Vezt (Vezatin) in Mus musculus

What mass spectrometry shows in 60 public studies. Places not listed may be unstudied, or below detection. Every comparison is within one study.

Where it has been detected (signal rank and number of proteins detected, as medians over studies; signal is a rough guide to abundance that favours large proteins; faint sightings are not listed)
- calvarial osteoblasts: rank 890 of 4800 (1 study)
- spinal cord stem cell cultures: rank 1900 of 7700 (1 study)
- intestinal organoids: rank 1600 of 5300 (2 studies, 61 to 3100)
- anterior presomitic mesoderm: rank 2600 of 7500 (1 study)
- posterior presomitic mesoderm: rank 2600 of 7400 (1 study)
- somites: rank 2800 of 7500 (1 study)
- retina: rank 3100 of 7300 (1 study)
- visceral adipose tissue: rank 3400 of 8700 (1 study)
- subcutaneous adipose tissue: rank 3500 of 8700 (1 study)
- cortical neurons (Mus musculus with West Nile virus): rank 2700 of 4800 (1 study)
- dorsal root ganglion: rank 3900 of 8800 (2 studies, 2700 to 5000)
- MH22a cells: rank 3300 of 6300 (1 study)
- primary neurons: rank 4100 of 9200 (1 study)
- cortical neurons: rank 3400 of 6000 (3 studies, 3300 to 3800)
- fibroblasts: rank 4200 of 7900 (1 study)
- forebrain excitatory neurons: rank 3200 of 4700 (1 study)
- cortex: rank 4000 of 6700 (1 study)
- embryo head: rank 4200 of 7400 (1 study)
- colon epithelium (Mus musculus with Citrobacter rodentium): rank 4000 of 6300 (1 study)
- brown adipose tissue: rank 4600 of 7900 (1 study)
- cerebral cortex: rank 4300 of 6800 (3 studies, 3200 to 4700)
- bone marrow-derived macrophages: rank 4800 of 8000 (2 studies, 4400 to 5200)
- hippocampus: rank 4800 of 7700 (3 studies, 4200 to 5800)
- liver: rank 5600 of 11000 (1 study)
- striatum: rank 5000 of 8300 (2 studies, 4600 to 5400)
- thalamus: rank 5100 of 8800 (1 study)
- hepatoma cells: rank 5200 of 8600 (1 study)
- kidney: rank 5700 of 11000 (1 study)
- embryonic fibroblasts: rank 5200 of 8800 (3 studies, 4000 to 6000)
- hippocampal neurons: rank 4800 of 7300 (2 studies, 4500 to 5200)
- C2C12 cells: rank 4800 of 7200 (1 study)
- CD8+ T cells: rank 5000 of 7700 (1 study)
- brain: rank 4800 of 6900 (7 studies, 3400 to 5200)
- Th2 cells: rank 4900 of 7100 (1 study)
- gonadal white adipocytes: rank 5200 of 7600 (1 study)

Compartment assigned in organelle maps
- endoplasmic reticulum: cortical neurons, primary neurons

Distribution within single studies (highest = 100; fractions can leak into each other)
- brain 100, liver 48, kidney 46
- dorsal root ganglion 100, dorsal spinal cord 29, sciatic nerve 15

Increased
- activated vs naive — primary B cells from mouse lymph nodes — quantified only in Activated control (n=3)
- CD3/CD28 activation for 48 h vs non-stimulated, empty vector — primary CD4+ T cells from mice transduced with an empty vector — 1.6× (n=4)
- CD3/CD28 stimulation for 48 h vs not stimulated, Foxk1 knockout — CD8+ T cells from wild-type mice — quantified only in KO 48 h (n=4)
- Lsd1 knockout vs wild type — mouse CCE embryonic stem cells — 1.3× (n=4)
- Ctu1 knockout vs control, both with 50 nM rapamycin — mouse EPP2 pancreatic cancer cells with doxycycline-induced Cas9 — 1.5× (n=5)
- Elp3 knockout vs control, both with 50 nM rapamycin — mouse EPP2 pancreatic cancer cells with doxycycline-induced Cas9 — 1.7× (n=5)
- differentiated enterocyte-like state (Wnt inhibition with IWP-2) vs crypt-like state (Wnt stimulation with CHIR99021) — mini-gut organoids grown from mouse Lgr5+ intestinal stem cells in Matrigel — 2.3× (n=3)
- differentiated (Wnt inhibition, IWP-2) vs crypt-like (Wnt stimulation, CHIR99021) — mini-gut organoids grown in Matrigel from mouse Lgr5+ intestinal stem cells — 2.4× (n=3)
- hepatocyte-specific Atg7 knockout vs control — cytoplasmic fraction of livers from 3-month-old C57BL/6 mice — 5.3×
- E15.5 vs E14 — neocortex lysate of CD-1 mice — 4.4× (n=3)
- zygotene vs leptotene spermatocytes — sorted male germ cells from mouse testis — 2× (n=3)

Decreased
- Myc knockout vs control — splenic follicular B cells from mice, sorted and activated in culture with anti-IgM and IL-4 for 24 h — 1.8× (n=3)
- wild-type LSD1 rescue vs Lsd1 knockout — mouse CCE embryonic stem cells — 1.5× (n=4)
- catalytic-mutant LSD1 (A540E/K662A) rescue vs Lsd1 knockout — mouse CCE embryonic stem cells — 1.3× (n=4)
- Pkp2 conditional knockout vs control — right ventricle of mice — 1.3× (n=5)

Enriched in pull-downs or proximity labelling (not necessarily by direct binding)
- GRIA2 BioID pull-down vs luciferase BioID control — BioID streptavidin pull-downs from cultured mouse cortical neurons — 2.6× (n=3)
- Advillin-Cre TurboID vs Cre-negative control, both given biotin water — streptavidin pull-downs from L3-L5 dorsal root ganglia of adult mice fed biotin water — 6.4× (n=8)

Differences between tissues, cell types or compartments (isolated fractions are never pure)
- dorsal spinal cord vs dorsal root ganglia — Mus musculus — 3.4× lower (n=6)
- kidney vs brain — Mus musculus — 2.2× lower (n=2)
- liver vs brain — Mus musculus — 2.1× lower (n=2)

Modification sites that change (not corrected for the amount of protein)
- S667 phosphorylation (Q3ZK22): pilocarpine-induced status epilepticus vs mock treatment, both 4 h after, diazepam given to both — hippocampus of adult male C57BL/6N mice — 1.5× higher (n=4)
- S667 phosphorylation (Q3ZK22): 32 °C vs 37 °C, both in 350 mOsm/l medium — quiescent primary lung fibroblasts from mice, grown to confluence in culture — 1.8× lower (n=2)
- S667 phosphorylation (Q3ZK22): low dose SKF vs vehicle — striatum of mice — quantified only in vehicle (n=4)